# ANXA6 (Annexin A6) in Homo sapiens (entries 1 to 252 of 1517)

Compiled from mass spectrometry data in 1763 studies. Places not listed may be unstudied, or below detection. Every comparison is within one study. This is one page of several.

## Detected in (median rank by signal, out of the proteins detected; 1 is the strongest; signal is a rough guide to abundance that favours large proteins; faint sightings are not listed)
- CD4+CCR6+ T cells: #8 of 5000 (1 study)
- memory T cells: #9 of 5500 (1 study)
- K029A cells: #10 of 6600 (1 study)
- naive T cells: #11 of 5400 (1 study)
- fibroblasts (Homo sapiens with Human betaherpesvirus 5): #13 of 6900 (1 study)
- mesangial cells: #16 of 6800 (1 study)
- osteoblasts: #18 of 7100 (1 study)
- conventional CD4+ T cells: #12 of 3000 (1 study)
- iPSC-derived cardioids: #16 of 4600 (1 study)
- placenta barrier model: #22 of 7000 (1 study)
- HFFF-TERT fibroblasts (Homo sapiens with Human betaherpesvirus 5): #22 of 7000 (2 studies, 21 to 24)
- CD3+ T cells: #15 of 3100 (1 study)
- MRC-5 cells (Homo sapiens with Simian adenovirus Y25 with Severe acute respiratory syndrome coronavirus 2): #22 of 5900 (1 study)
- adipocytes: #18 of 3700 (2 studies, 14 to 21)
- HFFF2 cells: #24 of 6700 (1 study)
- pericytes: #24 of 6500 (1 study)
- cancer-associated fibroblasts: #24 of 6700 (2 studies, 18 to 31)
- HFFF-TERT fibroblasts (Homo sapiens with Vaccinia virus): #26 of 6900 (2 studies, 22 to 30)
- regulatory T cells: #18 of 3100 (1 study)
- U1 cells (Homo sapiens with Human immunodeficiency virus 1): #26 of 6400 (1 study)
- HFFF-TERT fibroblasts: #27 of 6900 (2 studies, 26 to 28)
- 3D bone model: #19 of 3300 (1 study)
- umbilical cord blood: #16 of 2200 (1 study)
- synovial membrane: #29 of 7000 (1 study)
- iPSC-derived astrocytes (Homo sapiens with JC polyomavirus): #31 of 7600 (1 study)
- naive B cells: #20 of 3300 (2 studies, 15 to 26)
- valve interstitial cells: #32 of 7600 (1 study)
- astrocytes (Homo sapiens with Human immunodeficiency virus 1 with Severe acute respiratory syndrome coronavirus 2): #28 of 5600 (1 study)
- peripheral blood AML blasts: #28 of 5500 (1 study)
- WI-38 cells: #19 of 2500 (1 study)
- bone marrow mesenchymal stem cells: #24 of 4000 (3 studies, 20 to 40)
- astrocytes (Homo sapiens with Severe acute respiratory syndrome coronavirus 2): #29 of 5600 (1 study)
- HFFF-TERT fibroblasts (Homo sapiens with human cytomegalovirus): #30 of 5800 (1 study)
- thymus: #22 of 3100 (1 study)
- RH36 cells: #26 of 4300 (1 study)
- gingival fibroblasts (Homo sapiens with Human alphaherpesvirus 1): #29 of 5200 (1 study)
- lentoid bodies: #38 of 8700 (1 study)
- peripheral blood mononuclear cells: #33 of 5900 (5 studies, 29 to 110)
- pleura: #33 of 5500 (1 study)
- skin mast cells: #24 of 2900 (1 study)
- THP-1 macrophages (Homo sapiens with Vaccinia virus): #38 of 7200 (1 study)
- kidney tubular epithelial cells: #44 of 9200 (1 study)
- adipose tissue mast cells: #25 of 3000 (1 study)
- CD4+ T cells: #24 of 2700 (5 studies, 11 to 77)
- peripheral blood leukemia cells: #35 of 5600 (3 studies, 35 to 74)
- craniopharyngioma: #28 of 3600 (1 study)
- GSC456 glioblastoma stem cells: #39 of 7000 (1 study)
- monocytes (Homo sapiens with Zika virus): #25 of 2800 (1 study)
- pericytes (Homo sapiens with Human immunodeficiency virus 1 with Severe acute respiratory syndrome coronavirus 2): #38 of 6500 (1 study)
- BJ-5ta cells: #39 of 6400 (1 study)
- chorionic villi: #16 of 1100 (2 studies, 16 to 17)
- HSMM-C3 cells: #32 of 4100 (1 study)
- T2 cells: #35 of 4700 (1 study)
- lymphoblastoid cells: #31 of 3600 (2 studies, 21 to 41)
- chronic lymphocytic leukemia cells: #32 of 3800 (3 studies, 25 to 120)
- HFFF2 cells (Homo sapiens with Human betaherpesvirus 5): #43 of 6800 (1 study)
- liver spheroids: #32 of 3700 (2 studies, 17 to 47)
- dental pulp stem cells: #35 of 4400 (1 study)
- SD-1 cells: #41 of 5700 (1 study)
- iPSC-derived retinal pigment epithelium: #48 of 7600 (1 study)
- pericytes (Homo sapiens with Severe acute respiratory syndrome coronavirus 2): #45 of 6500 (1 study)
- HLE-B3 cells: #38 of 4600 (1 study)
- bone marrow stromal cells: #30 of 2800 (2 studies, 17 to 43)
- CD8+ T cells: #26 of 2100 (5 studies, 16 to 37)
- occipital artery: #37 of 4200 (1 study)
- pancreatic neuroendocrine neoplasm: #50 of 7000 (1 study)
- renal proximal tubular epithelial cells (Homo sapiens with BK polyomavirus): #52 of 7500 (1 study)
- SGBS preadipocytes: #31 of 2600 (1 study)
- SeAx cells: #36 of 3500 (1 study)
- brown adipocytes: #34 of 3100 (1 study)
- retinal pigment epithelium: #53 of 7100 (1 study)
- Hs 578T cells: #48 of 5800 (1 study)
- CD8+ T cell clones: #34 of 2800 (1 study)
- induced regulatory T cells: #38 of 3500 (1 study)
- hepatic stellate cells: #52 of 6400 (1 study)
- low-density neutrophils: #37 of 3200 (1 study)
- fibroblasts (Homo sapiens with Murine respirovirus): #56 of 7300 (1 study)
- skin-derived mast cells: #42 of 4100 (1 study)
- medulla-derived Silk-Ovarioids: #16 of 580 (1 study)
- ReN-derived astrocytes: #32 of 2300 (1 study)
- activated CD4+ T cells: #39 of 3400 (1 study)
- renal proximal tubular epithelial cells: #58 of 7500 (1 study)
- visceral adipose tissue: #32 of 2300 (3 studies, 26 to 62)
- HFF-1 cells (Homo sapiens with Human betaherpesvirus 5): #48 of 5100 (1 study)
- fibroblasts (Homo sapiens with human cytomegalovirus): #55 of 6600 (1 study)
- RC-K8 cells: #60 of 7800 (1 study)
- temporal artery: #44 of 4200 (1 study)
- adrenal gland: #54 of 6300 (3 studies, 48 to 150)
- cartilage chondrocytes: #38 of 3100 (1 study)
- T cells: #42 of 3700 (7 studies, 18 to 340)
- differentiated neural progenitor cells: #53 of 5900 (1 study)
- decidua: #30 of 1900 (1 study)
- colon submucosa/wall: #38 of 3000 (1 study)
- foreskin fibroblasts: #38 of 3000 (3 studies, 36 to 71)
- GAMG cells: #59 of 7000 (2 studies, 30 to 88)
- MDA-MB-231-LM2 cells: #53 of 5600 (1 study)
- myospheres: #36 of 2500 (1 study)
- iPSC-derived myoblasts: #55 of 5700 (1 study)
- LOUCY cells: #44 of 3600 (1 study)
- cardiac microtissue: #42 of 3300 (1 study)
- myoblasts (Homo sapiens with Zika virus): #42 of 3300 (1 study)
- Huh7 cells (Homo sapiens with MERS coronavirus): #61 of 6900 (1 study)
- IMR-90 cells: #64 of 7500 (1 study)
- HFF cells infected with parasites (Toxoplasma gondii with Homo sapiens): #47 of 4000 (1 study)
- thoracic aorta: #62 of 6800 (1 study)
- left atrium: #55 of 5300 (1 study)
- iris: #41 of 2800 (1 study)
- neutrophils: #42 of 2900 (5 studies, 13 to 78)
- HFF-1 cells: #54 of 4700 (4 studies, 38 to 160)
- cortex-derived Silk-Ovarioids: #19 of 580 (1 study)
- OSU-CLL cells: #23 of 840 (1 study)
- meibomian gland carcinoma cells: #49 of 3800 (1 study)
- cardiac organoids: #58 of 5200 (2 studies, 38 to 78)
- hepatic progenitor cells: #47 of 3400 (1 study)
- metastatic pancreatic ductal adenocarcinoma tumor: #68 of 7000 (1 study)
- Ewing sarcoma xenograft tumors (Homo sapiens with Mus musculus): #61 of 5600 (1 study)
- HFF-1 cells (Homo sapiens with Monkeypox virus): #45 of 3000 (1 study)
- BT40 cells: #56 of 4600 (1 study)
- meningioma: #27 of 1100 (3 studies, 25 to 51)
- nasal mucosa: #41 of 2400 (2 studies, 40 to 42)
- pancreatic β-like cell spheroids: #41 of 2400 (1 study)
- Huh7 cells (Homo sapiens with SARS coronavirus): #68 of 6500 (1 study)
- iPSC-derived skeletal muscle cells: #29 of 1200 (1 study)
- testis: #53 of 3900 (2 studies, 31 to 75)
- monocytes: #46 of 2900 (4 studies, 25 to 65)
- right atrium: #62 of 5200 (2 studies, 55 to 69)
- gastric tumor tissue immune cells: #35 of 1600 (1 study)
- coronary artery smooth muscle cells: #52 of 3600 (2 studies, 47 to 58)
- CD34+ hematopoietic stem/progenitor cells: #73 of 7000 (1 study)
- dermal fibroblasts: #64 of 5300 (10 studies, middle half 39 to 73)
- HSB-2 cells: #51 of 3300 (1 study)
- OCI cells: #48 of 2900 (1 study)
- T-ALL cells: #64 of 4800 (2 studies, 52 to 76)
- SK-MEL-28 cells: #78 of 7000 (2 studies, 47 to 110)
- cardiac fibroblasts: #53 of 3200 (2 studies, 37 to 69)
- CD4+ CAR-T cells: #67 of 5100 (1 study)
- RD cells (Homo sapiens with Enterovirus A71): #48 of 2600 (1 study)
- bone marrow plasma cells: #67 of 4900 (2 studies, 42 to 92)
- MRC-5 cells: #58 of 3500 (3 studies, 19 to 140)
- HMy2.C1R cells: #86 of 7700 (1 study)
- endometrial stromal cells: #35 of 1300 (1 study)
- internal thoracic artery endothelial cells: #54 of 3000 (1 study)
- granulosa cells: #62 of 4000 (4 studies, 38 to 100)
- synovial fibroblasts: #46 of 2200 (3 studies, 42 to 360)
- brain microvascular endothelial cells: #69 of 4900 (5 studies, 59 to 300)
- PLB-985 cells: #77 of 5900 (1 study)
- myoblasts: #52 of 2700 (2 studies, 41 to 63)
- TIG-3 cells: #83 of 6700 (1 study)
- podocytes: #53 of 2700 (2 studies, 43 to 63)
- U-937 cells: #72 of 4900 (7 studies, 8 to 2000)
- astrocytes: #65 of 4000 (3 studies, 25 to 86)
- SKM-1 cells: #80 of 6000 (1 study)
- Tig120 fibroblasts: #61 of 3500 (1 study)
- CD8+ CAR-T cells: #83 of 6400 (1 study)
- 293T cells (Homo sapiens with Severe acute respiratory syndrome coronavirus 2): #92 of 7600 (1 study)
- liver microtissues: #39 of 1300 (1 study)
- mature scar: #41 of 1400 (1 study)
- skin fibroblasts: #68 of 3900 (10 studies, middle half 41 to 130)
- entorhinal cortex: #76 of 4800 (1 study)
- mature monocyte-derived dendritic cells (Homo sapiens with human herpesvirus 2): #68 of 3800 (1 study)
- blood neutrophils: #65 of 3500 (10 studies, middle half 45 to 92)
- paraganglioma: #65 of 3500 (1 study)
- hTERT RPE-1 cells: #94 of 7100 (3 studies, 65 to 180)
- adipose-derived stem cells: #62 of 3100 (1 study)
- DKFZ-BT40 cells: #84 of 5600 (1 study)
- teratoma: #66 of 3400 (1 study)
- pelvis: #84 of 5400 (1 study)
- iPSC-derived podocytes: #67 of 3400 (1 study)
- osteosarcoma cells: #97 of 7100 (1 study)
- subcutaneous adipose tissue: #64 of 3100 (4 studies, 34 to 200)
- bladder cancer cell lines: #81 of 4900 (1 study)
- MM.1S cells: #88 of 5600 (8 studies, middle half 46 to 110)
- PNT1A cells: #85 of 5300 (1 study)
- ALL-SIL cells: #67 of 3300 (1 study)
- mesenchymal stem cells: #82 of 4800 (4 studies, 39 to 140)
- cholangiocytes: #100 of 7500 (1 study)
- proximal tubular epithelial cells: #95 of 6400 (1 study)
- Huh7 cells (Homo sapiens with Severe acute respiratory syndrome coronavirus 2): #92 of 5900 (2 studies, 36 to 150)
- liver: #82 of 4700 (21 studies, middle half 57 to 120)
- CD34+ bone marrow cells: #77 of 4100 (1 study)
- hepatocyte-like cells: #69 of 3300 (1 study)
- bone marrow mesenchymal progenitor cells: #71 of 3500 (1 study)
- myotubes: #61 of 2500 (3 studies, 54 to 140)
- DKFZ-BT66 cells: #92 of 5700 (1 study)
- uterosacral ligament: #36 of 870 (1 study)
- fibroblastic foci: #54 of 2000 (2 studies, 54 to 55)
- cortical organoids: #85 of 4800 (5 studies, 35 to 340)
- KARPAS-45 cells: #71 of 3400 (1 study)
- monocyte-derived mature dendritic cells (Homo sapiens with Human alphaherpesvirus 1): #77 of 3900 (1 study)
- HUVEC: #96 of 6000 (7 studies, 50 to 180)
- cultured adipocytes: #97 of 6000 (1 study)
- A1847 cells: #84 of 4400 (1 study)
- 1BR3-hTERT cells: #110 of 7400 (1 study)
- iPSC-derived astrocytes: #100 of 6800 (4 studies, 77 to 280)
- WM239A cells: #110 of 7200 (1 study)
- pancreatic tumor: #92 of 5100 (4 studies, 76 to 110)
- differentiated neurons: #73 of 3200 (1 study)
- C-28/I2 cells: #80 of 3800 (1 study)
- RD cells: #110 of 7700 (2 studies, 45 to 180)
- mature monocyte-derived dendritic cells: #80 of 3800 (1 study)
- primary hepatocytes: #92 of 4900 (3 studies, 81 to 350)
- COR-L24 cells: #120 of 8500 (1 study)
- UPMD2 cells: #74 of 3200 (1 study)
- CHME3 cells: #81 of 3800 (1 study)
- macrophages: #80 of 3600 (2 studies, 77 to 82)
- Hs68 cells: #45 of 1200 (1 study)
- iPSC-derived cardiomyocytes: #90 of 4600 (8 studies, middle half 41 to 150)
- glomerulus: #54 of 1600 (6 studies, 48 to 120)
- breast tumor: #76 of 3200 (9 studies, middle half 63 to 140)
- metastatic tumor: #61 of 2100 (1 study)
- perirhinal cortex: #94 of 4900 (1 study)
- PL-21 cells: #100 of 5700 (1 study)
- pancreatic islets: #92 of 4700 (3 studies, 67 to 110)
- monocyte-derived mature dendritic cells (Homo sapiens with Human alphaherpesvirus 2): #84 of 3900 (1 study)
- placental villi: #77 of 3200 (1 study)
- placental villi (Homo sapiens with Zika virus): #77 of 3200 (1 study)
- cartilage: #34 of 620 (1 study)
- HCA2 fibroblasts: #61 of 2000 (1 study)
- dermis: #66 of 2300 (3 studies, 33 to 98)
- cytotrophoblast progenitor cells: #75 of 2900 (1 study)
- left atrial appendage: #65 of 2200 (1 study)
- fibroblasts: #110 of 5700 (6 studies, 23 to 220)
- white blood cells: #64 of 2100 (2 studies, 40 to 88)
- cardiac endothelial cells: #130 of 8400 (1 study)
- NB1 cells: #130 of 8300 (2 studies, 39 to 220)
- choroid plexus organoids: #110 of 6300 (1 study)
- dental pulp: #42 of 870 (1 study)
- UPMM3 cells: #81 of 3200 (1 study)
- PEER cells: #83 of 3400 (1 study)
- monocyte-derived dendritic cells: #66 of 2100 (1 study)
- pancreatic tumor stroma: #63 of 1900 (1 study)
- left ventricle: #100 of 5000 (5 studies, 72 to 290)
- KGN cells: #92 of 4100 (3 studies, 46 to 190)
- QH cells: #86 of 3500 (1 study)
- mature monocyte-derived dendritic cells (Homo sapiens with human herpesvirus 1): #89 of 3800 (1 study)
- carotid atherosclerotic plaque: #80 of 3000 (2 studies, 46 to 110)
- HMC3 cells: #130 of 8100 (2 studies, 120 to 140)
- enteroids: #120 of 6300 (1 study)
- monocyte-derived mature dendritic cells: #91 of 3900 (1 study)
- SU.86.86 cells: #130 of 7900 (1 study)
- HPNE cells: #76 of 2600 (2 studies, 73 to 78)
- trophectoderm stem cells: #81 of 3000 (1 study)
- olfactory neuroepithelial cells: #80 of 2900 (1 study)
- olfactory bulb: #82 of 3000 (2 studies, 53 to 110)
- OCI-AML5 cells: #110 of 5900 (1 study)
- peripheral blood leukocytes: #96 of 4100 (1 study)
- MO3.13 cells: #65 of 1800 (4 studies, 35 to 330)
- UPMM2 cells: #83 of 3000 (1 study)
- umbilical artery: #34 of 500 (1 study)
- adrenal medulla: #75 of 2400 (1 study)
- skeletal muscle myotubes: #90 of 3400 (2 studies, 60 to 120)
- oocytes: #68 of 1900 (1 study)